**protein-tyrosine-phosphatase (ptpA) in Pseudomonas aeruginosa**

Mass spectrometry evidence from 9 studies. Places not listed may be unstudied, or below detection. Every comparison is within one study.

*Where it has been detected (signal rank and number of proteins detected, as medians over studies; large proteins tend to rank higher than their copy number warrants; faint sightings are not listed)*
- cultured cells | #2000 of 3500 (6 studies, 940 to 2600)
- cultured cells (Pseudomonas aeruginosa with Pseudomonas phage phiKZ) | #2000 of 3000 (2 studies, 1800 to 2100)

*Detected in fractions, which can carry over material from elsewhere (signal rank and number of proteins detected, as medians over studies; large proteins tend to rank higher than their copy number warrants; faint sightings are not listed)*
- cultured cells, soluble fraction | #270 of 2200 (1 study)

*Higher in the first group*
- nutrient-replete growth vs 48 h nitrogen starvation, in Pseudomonas aeruginosa UCBPP-PA14 cells in MOPS minimal medium: 9.1x (n=4)